## Plxdc1 – Plexin domain-containing protein 1 in Mus musculus

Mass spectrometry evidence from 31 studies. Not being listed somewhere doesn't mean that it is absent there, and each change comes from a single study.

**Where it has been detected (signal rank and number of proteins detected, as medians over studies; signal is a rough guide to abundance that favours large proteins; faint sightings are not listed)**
• cerebrospinal fluid; rank 730 of 1900 (3 studies, 620 to 840)
• immortalized bone marrow-derived macrophages; rank 2400 of 4900 (1 study)
• J774A.1 cells; rank 3200 of 5900 (1 study)
• soleus muscle; rank 3100 of 4800 (1 study)
• BV-2 cells; rank 4500 of 8100 (1 study)
• cortex; rank 4100 of 6700 (1 study)
• cultured microglia; rank 4300 of 7000 (1 study)
• cerebellum; rank 4400 of 6900 (3 studies, 2700 to 4700)
• bone marrow-derived macrophages; rank 4700 of 7200 (2 studies, 3900 to 5600)
• bone marrow inflammatory monocytes; rank 4600 of 6700 (1 study)
• brain; rank 4800 of 7400 (7 studies, 4000 to 5200)
• striatum; rank 5300 of 8300 (2 studies)
• liver; rank 6000 of 11000 (1 study)
• IMG microglial cells; rank 5700 of 8300 (1 study)
• kidney; rank 7000 of 11000 (1 study)

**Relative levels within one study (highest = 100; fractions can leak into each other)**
• cerebellum 100, cerebral cortex 22
• brain 100, liver 58, kidney 37

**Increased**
• Compound 27 Elovl1 inhibitor (7 days) vs vehicle, in membrane fraction of bone marrow cells from INR leukemic mice co-cultured with bone marrow endothelial cells: 5.4x (n=3)
• Rbm20 knockout vs wild type, in NP-40 soluble fraction of left ventricles of 14-17 week old mice: 1.6x (n=4)
• cligosiban vs vehicle gel, both with imiquimod, in back skin of adult mice: 2x (n=6)
• anti-IL-17RA antibody vs vehicle gel, both with imiquimod, in back skin of adult mice: 1.9x (n=6)

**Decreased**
• methyl beta-cyclodextrin (24 h) vs vehicle, in membrane fraction of bone marrow cells from INR leukemic mice cultured ex vivo: 2.6x (n=3)
• LPS (10 ng/ml, 24 h) vs untreated, in bone marrow-derived macrophages differentiated in vitro with M-CSF from C57BL/6J mice: 2.3x (n=4)
• LPS (24 h) vs untreated, in wild type cells, in immortalized adult-derived mouse microglial (IMG) cells: 3.9x (n=3)
• Kdm5b knockout pool vs wild type, both with 50 mM ethanol for 24 h, in immortalized adult-derived mouse microglial (IMG) cells: 2.1x (n=3)
• Coxiella burnetii infection vs uninfected, in extracellular vesicles from J774 mouse macrophage cultures: 2.4x
• APP NL-G-F knock-in vs wild type, 12 months old, in CD11b-positive microglia isolated from cerebrum of mice: 1.8x (n=3)

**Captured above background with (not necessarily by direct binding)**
• light irradiation (100 mA) vs no light, in biotin-labeled proteins enriched from mouse cerebellum after in vivo photo-proximity labeling with GRID2 nanobody Nb381-DBF and labeling reagent 3 (Hyd-PEG4-dBt): 2.3x (n=2)

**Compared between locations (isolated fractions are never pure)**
• kidney vs brain, in Mus musculus: 2.7x lower (n=2)
• liver vs brain, in Mus musculus: 1.7x lower (n=2)